Cynarin

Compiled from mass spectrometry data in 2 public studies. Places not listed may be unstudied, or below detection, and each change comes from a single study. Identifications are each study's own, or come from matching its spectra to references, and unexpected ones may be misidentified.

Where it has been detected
• mother bulb (Corydalis yanhusuo) | 1 study
• son bulb (Corydalis yanhusuo) | 1 study
• fruit (Eriobotrya japonica) | 1 study

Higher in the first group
• mother bulbs of field-grown Corydalis yanhusuo; maturity period vs expansion period: 2.3-fold (n=3)

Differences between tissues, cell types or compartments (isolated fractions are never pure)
• Corydalis yanhusuo; son bulb vs mother bulb, expansion period: 2.1-fold higher (n=3)